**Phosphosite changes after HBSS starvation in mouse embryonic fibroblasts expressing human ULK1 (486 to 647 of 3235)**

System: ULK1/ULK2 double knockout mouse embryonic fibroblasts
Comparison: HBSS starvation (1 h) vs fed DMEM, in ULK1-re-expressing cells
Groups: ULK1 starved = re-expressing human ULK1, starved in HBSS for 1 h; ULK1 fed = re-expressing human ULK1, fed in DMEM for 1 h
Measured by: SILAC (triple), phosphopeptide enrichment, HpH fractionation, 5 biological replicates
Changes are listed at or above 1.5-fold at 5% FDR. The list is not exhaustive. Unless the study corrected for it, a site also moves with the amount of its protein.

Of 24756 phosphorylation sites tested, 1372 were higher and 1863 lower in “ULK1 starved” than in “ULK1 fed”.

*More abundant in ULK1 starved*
Microtubule-associated protein 1B (Map1b S1204) [P14873]: 2.4-fold, 5/5 agree; Transforming acidic coiled-coil-containing protein 2 (Tacc2 S638) [Q9JJG0]: 2.4-fold, 4/4 agree; Bcl-2-binding component 3 (Bbc3 S10) [Q99ML1]: 2.4-fold, 5/5 agree; Rho guanine nucleotide exchange factor 2 (Arhgef2 S174) [Q60875]: 2.4-fold, 5/5 agree; Endoplasmic reticulum mannosyl-oligosaccharide 1,2-alpha-mannosidase (Man1b1 S102) [A2AJ15]: 2.4-fold, 4/4 agree; Nuclear pore complex protein Nup214 (Nup214 S1560) [Q80U93]: 2.4-fold, 4/4 agree; Microtubule-associated protein 1B (Map1b S1497) [P14873]: 2.4-fold, 5/5 agree; Trinucleotide repeat-containing gene 18 protein (Tnrc18 S1885) [Q80WC3]: 2.4-fold, 3/3 agree; Microtubule-associated protein 1B (Map1b S1778) [P14873]: 2.4-fold, 5/5 agree; Hamartin (Tsc1 S558) [Q9EP53]: 2.4-fold, 5/5 agree; Lipopolysaccharide-responsive and beige-like anchor protein (Lrba S971) [Q9ESE1]: 2.4-fold, 4/4 agree; Sodium- and chloride-dependent glycine transporter 1 (Slc6a9 S684) [P28571]: 2.4-fold, 5/5 agree; Heat shock protein HSP 90-beta (Hsp90ab1 S58) [P11499]: 2.3-fold, 5/5 agree; Programmed cell death protein 4 (Pdcd4 S94) [Q61823]: 2.3-fold, 5/5 agree; Zinc finger BED domain-containing protein 4 (Zbed4 S254) [Q80WQ9]: 2.3-fold, 2/2 agree.
Activity-dependent neuroprotector homeobox protein (Adnp S1007) [Q9Z103]: 2.3-fold, 2/2 agree; Epsin-1 (Epn1 T469) [Q80VP1]: 2.3-fold, 5/5 agree; Serine/threonine-protein kinase WNK1 (Wnk1 S1256) [P83741]: 2.3-fold, 4/4 agree; Nestin (Nes S688) [Q6P5H2]: 2.3-fold, 5/5 agree; Poly [ADP-ribose] polymerase 2 (Parp2 S32) [O88554]: 2.3-fold, 4/4 agree; C-Jun-amino-terminal kinase-interacting protein 4 (Spag9 S332) [Q58A65]: 2.3-fold, 4/4 agree; La-related protein 1 (Larp1 T626) [Q6ZQ58]: 2.3-fold, 5/5 agree; Semaphorin-4B (Sema4b S804) [Q62179]: 2.3-fold, 5/5 agree; Protein TANC1 (Tanc1 S277) [Q0VGY8]: 2.3-fold, 3/3 agree; tRNA endonuclease ANKZF1 (Ankzf1 S385) [Q80UU1]: 2.3-fold, 4/4 agree; Terminal nucleotidyltransferase 4B (Tent4b S50) [Q68ED3]: 2.3-fold, 5/5 agree; Microtubule-associated protein 1B (Map1b S2083) [P14873]: 2.3-fold, 5/5 agree; Protein prune homolog 2 (Prune2 T2312) [Q52KR3]: 2.3-fold, 5/5 agree; 60S ribosomal export protein NMD3 (Nmd3 T433) [Q99L48]: 2.3-fold, 5/5 agree; SH3 domain-binding protein 4 (Sh3bp4 S278) [Q921I6]: 2.3-fold, 5/5 agree.
FYVE, RhoGEF and PH domain-containing protein 3 (Fgd3 S442) [O88842]: 2.3-fold, 3/3 agree; Pecanex-like protein 3 (Pcnx3 S392) [Q8VI59]: 2.3-fold, 4/4 agree; Microtubule-associated protein 1B (Map1b S1614) [P14873]: 2.3-fold, 5/5 agree; cAMP-regulated phosphoprotein 19 (Arpp19 S62) [P56212]: 2.3-fold, 5/5 agree; Zinc finger C3HC-type protein 1 (Zc3hc1 S410) [Q80YV2]: 2.3-fold, 5/5 agree; ATP-dependent RNA helicase DDX39A (Ddx39a T171) [Q8VDW0]: 2.3-fold, 3/3 agree; Protein capicua homolog (Cic S807) [Q924A2]: 2.3-fold, 5/5 agree; E3 ubiquitin-protein ligase TRAF7 (Traf7 S21) [Q922B6]: 2.3-fold, 2/2 agree; CDK5 regulatory subunit-associated protein 2 (Cdk5rap2 S193) [Q8K389]: 2.3-fold, 5/5 agree; Monofunctional C1-tetrahydrofolate synthase, mitochondrial (Mthfd1l S303) [Q3V3R1]: 2.3-fold, 4/4 agree; MRG/MORF4L-binding protein (Mrgbp S191) [Q9DAT2]: 2.3-fold, 5/5 agree; Microtubule-associated protein 1B (Map1b S1247) [P14873]: 2.3-fold, 5/5 agree; Latent-transforming growth factor beta-binding protein 1 (Ltbp1 S1607) [Q8CG19]: 2.3-fold, 3/3 agree; Neutral amino acid transporter A (Slc1a4 S502) [O35874]: 2.3-fold, 5/5 agree; PDZ and LIM domain protein 7 (Pdlim7 S111) [Q3TJD7]: 2.3-fold, 5/5 agree.
Guanine nucleotide exchange protein SMCR8 (Smcr8 T493) [Q3UMB5]: 2.3-fold, 2/2 agree; Torsin-1A-interacting protein 1 (Tor1aip1 T180) [Q921T2]: 2.3-fold, 5/5 agree; Eukaryotic elongation factor 2 kinase (Eef2k S444) [O08796]: 2.3-fold, 4/4 agree; cAMP-responsive element modulator (Crem S142) [P27699]: 2.3-fold, 2/2 agree; Insulin receptor substrate 2 (Irs2 S388) [P81122]: 2.2-fold, 4/4 agree; Microtubule-associated protein 9 (Map9 S389) [Q3TRR0]: 2.2-fold, 3/3 agree; CASP8-associated protein 2 (Casp8ap2 S1363) [Q9WUF3]: 2.2-fold, 3/3 agree; ADP-sugar pyrophosphatase (Nudt5 S10) [Q9JKX6]: 2.2-fold, 3/3 agree; Thyroid hormone receptor-associated protein 3 (Thrap3 S557) [Q569Z6]: 2.2-fold, 5/5 agree; Kinesin-like protein KIF21B (Kif21b S1150) [Q9QXL1]: 2.2-fold, 4/4 agree; Bone morphogenetic protein receptor type-2 (Bmpr2 S843) [O35607]: 2.2-fold, 5/5 agree; RNA N(6)-adenosine-methyltransferase METTL16 (Mettl16 T459) [Q9CQG2]: 2.2-fold, 5/5 agree; Band 4.1-like protein 1 (Epb41l1 S466) [Q9Z2H5]: 2.2-fold, 4/4 agree; Peroxisomal biogenesis factor 19 (Pex19 S35) [Q8VCI5]: 2.2-fold, 5/5 agree; Serine/threonine-protein kinase tousled-like 1 (Tlk1 S77) [Q8C0V0]: 2.2-fold, 5/5 agree.
Histone deacetylase complex subunit SAP30L (Sap30l S98) [Q5SQF8]: 2.2-fold, 2/2 agree; MICAL-like protein 1 (Micall1 T311) [Q8BGT6]: 2.2-fold, 5/5 agree; Activating transcription factor 7-interacting protein 1 (Atf7ip S501) [Q7TT18]: 2.2-fold, 3/3 agree; STE20-like serine/threonine-protein kinase (Slk S348) [O54988]: 2.2-fold, 5/5 agree; Elongation factor 1-delta (Eef1d T147) [P57776]: 2.2-fold, 5/5 agree; Inactive histone-lysine N-methyltransferase 2E (Kmt2e S837) [Q3UG20]: 2.2-fold, 2/2 agree; Bromodomain-containing protein 1 (Brd1 S814) [G5E8P1]: 2.2-fold, 4/4 agree; Actin-binding LIM protein 1 (Ablim1 S760) [Q8K4G5]: 2.2-fold, 5/5 agree; Stress-induced-phosphoprotein 1 (Stip1 S481) [Q60864]: 2.2-fold, 5/5 agree; Capping protein-inhibiting regulator of actin dynamics (Cracd S510) [Q5PR69]: 2.2-fold, 4/4 agree; Golgi-specific brefeldin A-resistance guanine nucleotide exchange factor 1 (Gbf1 S233) [Q6DFZ1]: 2.2-fold, 5/5 agree; Transcriptional adapter 2-alpha (Tada2a S6) [Q8CHV6]: 2.2-fold, 5/5 agree; Retinoic acid-induced protein 3 (Gprc5a S294) [Q8BHL4]: 2.2-fold, 4/4 agree; Pleckstrin homology domain-containing family G member 5 (Plekhg5 S234) [Q66T02]: 2.2-fold, 5/5 agree; Ras-related protein Rab-6A (Rab6a S184) [P35279]: 2.2-fold, 5/5 agree.
Replication protein A 70 kDa DNA-binding subunit (Rpa1 S34) [Q8VEE4]: 2.2-fold, 5/5 agree; Dihydropyrimidinase-related protein 2 (Dpysl2 T514) [O08553]: 2.2-fold, 5/5 agree; MICAL-like protein 2 (Micall2 S150) [Q3TN34]: 2.2-fold, 5/5 agree; Eukaryotic translation initiation factor 4 gamma 1 (Eif4g1 S1032) [Q6NZJ6]: 2.2-fold, 5/5 agree; Nuclear envelope pore membrane protein POM 121 (Pom121 S352) [Q8K3Z9]: 2.2-fold, 2/2 agree; E3 ubiquitin-protein ligase HUWE1 (Huwe1 S1298) [Q7TMY8]: 2.2-fold, 3/3 agree.

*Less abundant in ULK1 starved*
UV radiation resistance-associated protein (Uvrag T517) [Q8K245]: 3.4-fold, 2/2 agree; Ubiquitin carboxyl-terminal hydrolase 36 (Usp36 S75) [B1AQJ2]: 3.4-fold, 2/2 agree; Histone H1.4 (H1-4 T18) [P43274]: 3.4-fold, 5/5 agree; Cadherin-11 (Cdh11 S714) [P55288]: 3.4-fold, 5/5 agree; Histone H1.3 (H1-3 T18) [P43277]: 3.3-fold, 5/5 agree; Fibroblast growth factor receptor substrate 2 (Frs2 S155) [Q8C180]: 3.3-fold, 2/2 agree; Osteopontin (Spp1 S288) [P10923]: 3.3-fold, 4/4 agree; MICAL-like protein 2 (Micall2 T831) [Q3TN34]: 3.3-fold, 5/5 agree; Protein TANC2 (Tanc2 S1462) [A2A690]: 3.3-fold, 5/5 agree; Biorientation of chromosomes in cell division protein 1-like 1 (Bod1l S236) [E9Q6J5]: 3.3-fold, 5/5 agree; Rhotekin (Rtkn S520) [Q8C6B2]: 3.3-fold, 5/5 agree; Golgin subfamily A member 4 (Golga4 T39) [Q91VW5]: 3.3-fold, 3/3 agree; Cytoplasmic dynein 1 intermediate chain 1 (Dync1i1 S618) [O88485]: 3.3-fold, 2/2 agree; MAX gene-associated protein (Mga S1415) [A2AWL7]: 3.3-fold, 3/3 agree; Osteopontin (Spp1 S271) [P10923]: 3.3-fold, 5/5 agree; C-Jun-amino-terminal kinase-interacting protein 4 (Spag9 T217) [Q58A65]: 3.3-fold, 5/5 agree; Myb-related protein B (Mybl2 T490) [P48972]: 3.3-fold, 4/4 agree; B-cell scaffold protein with ankyrin repeats (Bank1 S472) [Q80VH0]: 3.3-fold, 3/3 agree; Immunity-related GTPase family M protein 3 (Igtp S304) [Q9DCE9]: 3.3-fold, 2/2 agree; TBC1 domain family member 4 (Tbc1d4 S595) [Q8BYJ6]: 3.3-fold, 5/5 agree; 28 kDa heat- and acid-stable phosphoprotein (Pdap1 S178) [Q3UHX2]: 3.3-fold, 5/5 agree; NADH dehydrogenase [ubiquinone] 1 beta subcomplex subunit 7 (Ndufb7 S73) [Q9CR61]: 3.3-fold, 5/5 agree; Striated muscle-specific serine/threonine-protein kinase (Speg S2020) [Q62407]: 3.2-fold, 2/2 agree; FAT atypical cadherin 1 (Fat1 S4355) [F2Z4A3]: 3.2-fold, 5/5 agree; Receptor-transporting protein 4 (Rtp4 S141) [Q9ER80]: 3.2-fold, 3/3 agree; Osteopontin (Spp1 S290) [P10923]: 3.2-fold, 5/5 agree; Unconventional myosin-IXa (Myo9a S1347) [Q8C170]: 3.2-fold, 2/2 agree.
Junction-mediating and -regulatory protein (Jmy S58) [Q9QXM1]: 3.2-fold, 3/3 agree; Serine/arginine repetitive matrix protein 1 (Srrm1 S500) [Q52KI8]: 3.2-fold, 2/2 agree; Transcription factor EB (Tfeb S331) [Q9R210]: 3.2-fold, 5/5 agree; RalBP1-associated Eps domain-containing protein 1 (Reps1 S274) [O54916]: 3.2-fold, 2/2 agree; Forkhead box protein K2 (Foxk2 S385) [Q3UCQ1]: 3.2-fold, 4/4 agree; B-cell CLL/lymphoma 7 protein family member C (Bcl7c T118) [O08664]: 3.2-fold, 4/5 agree; La-related protein 4B (Larp4b T629) [Q6A0A2]: 3.2-fold, 2/2 agree; Death-associated protein 1 (Dap S3) [Q91XC8]: 3.2-fold, 5/5 agree; Osteopontin (Spp1 S162) [P10923]: 3.2-fold, 5/5 agree; Ankycorbin (Rai14 T295) [Q9EP71]: 3.2-fold, 5/5 agree; Protein lin-9 homolog (Lin9 S309) [Q8C735]: 3.2-fold, 5/5 agree; Serine/threonine-protein kinase D3 (Prkd3 S252) [Q8K1Y2]: 3.2-fold, 4/4 agree; Protein lin-9 homolog (Lin9 S65) [Q8C735]: 3.1-fold, 4/4 agree; Alpha-mannosidase 2 (Man2a1 S80) [P27046]: 3.1-fold, 2/2 agree; Transformer-2 protein homolog alpha (Tra2a S2) [Q6PFR5]: 3.1-fold, 4/4 agree; Stathmin (Stmn1 S16) [P54227]: 3.1-fold, 5/5 agree; Nuclear cap-binding protein subunit 1 (Ncbp1 S22) [Q3UYV9]: 3.1-fold, 5/5 agree; Sentrin-specific protease 7 (Senp7 S12) [Q8BUH8]: 3.1-fold, 5/5 agree; Small ribosomal subunit protein eS6 (Rps6 S240) [P62754]: 3.1-fold, 5/5 agree; Rho GTPase-activating protein 32 (Arhgap32 S587) [Q811P8]: 3.1-fold, 5/5 agree; Osteopontin (Spp1 S289) [P10923]: 3.1-fold, 5/5 agree; TBC1 domain family member 5 (Tbc1d5 S563) [Q80XQ2]: 3.1-fold, 5/5 agree; Osteopontin (Spp1 S212) [P10923]: 3.1-fold, 3/3 agree; Plakophilin-1 (Pkp1 S4) [P97350]: 3.1-fold, 5/5 agree; Rho-related GTP-binding protein RhoJ (Rhoj S9) [Q9ER71]: 3.1-fold, 4/4 agree; Golgi reassembly-stacking protein 2 (Gorasp2 T222) [Q99JX3]: 3.1-fold, 5/5 agree; Transcriptional activator MN1 (Mn1 S988) [D3YWE6]: 3.1-fold, 4/4 agree.
Filamin A-interacting protein 1-like (Filip1l T1112) [Q6P6L0]: 3.1-fold, 3/3 agree; Eomesodermin homolog (Eomes S617) [O54839]: 3.1-fold, 3/3 agree; Pleckstrin homology-like domain family B member 2 (Phldb2 S344) [Q8K1N2]: 3.1-fold, 3/3 agree; PHD and RING finger domain-containing protein 1 (Phrf1 S102) [A6H619]: 3.1-fold, 4/4 agree; Insulin receptor substrate 1 (Irs1 Y628) [P35569]: 3.1-fold, 2/2 agree; Chromosome alignment-maintaining phosphoprotein 1 (Champ1 S276) [Q8K327]: 3.1-fold, 5/5 agree; Signal-induced proliferation-associated protein 1 (Sipa1 S72) [P46062]: 3.1-fold, 5/5 agree; ATP-dependent RNA helicase DDX51 (Ddx51 S77) [Q6P9R1]: 3.1-fold, 5/5 agree; Radiation-inducible immediate-early gene IEX-1 (Ier3 S31) [P46694]: 3.1-fold, 4/4 agree; Syntaxin-12 (Stx12 S142) [Q9ER00]: 3.1-fold, 5/5 agree; Serine/threonine-protein kinase tousled-like 2 (Tlk2 S102) [O55047]: 3.1-fold, 4/4 agree; Chromobox protein homolog 8 (Cbx8 S284) [Q9QXV1]: 3.1-fold, 5/5 agree; E3 ubiquitin-protein ligase Mdm2 (Mdm2 S163) [P23804]: 3.1-fold, 4/4 agree; DNA helicase MCM9 (Mcm9 S885) [Q2KHI9]: 3.1-fold, 5/5 agree; E3 ubiquitin-protein ligase ZNRF2 (Znrf2 S18) [Q71FD5]: 3-fold, 5/5 agree; Inactive rhomboid protein 1 (Rhbdf1 S283) [Q6PIX5]: 3-fold, 5/5 agree; Caspase recruitment domain-containing protein 10 (Card10 S629) [P58660]: 3-fold, 3/3 agree; Gap junction alpha-1 protein (Gja1 S255) [P23242]: 3-fold, 5/5 agree; G kinase-anchoring protein 1 (Gkap1 S98) [Q9JMB0]: 3-fold, 3/3 agree; RalBP1-associated Eps domain-containing protein 2 (Reps2 S245) [Q80XA6]: 3-fold, 3/3 agree; SAM and SH3 domain-containing protein 1 (Sash1 S718) [P59808]: 3-fold, 5/5 agree; Krueppel-like factor 10 (Klf10 S205) [O89091]: 3-fold, 5/5 agree; Filamin-C (Flnc S2491) [Q8VHX6]: 3-fold, 4/4 agree; Dedicator of cytokinesis protein 1 (Dock1 S1743) [Q8BUR4]: 3-fold, 5/5 agree; LIM and SH3 domain protein 1 (Lasp1 T104) [Q61792]: 3-fold, 5/5 agree; Protein NDRG1 (Ndrg1 T335) [Q62433]: 3-fold, 2/2 agree; Intersectin-1 (Itsn1 S315) [Q9Z0R4]: 3-fold, 5/5 agree.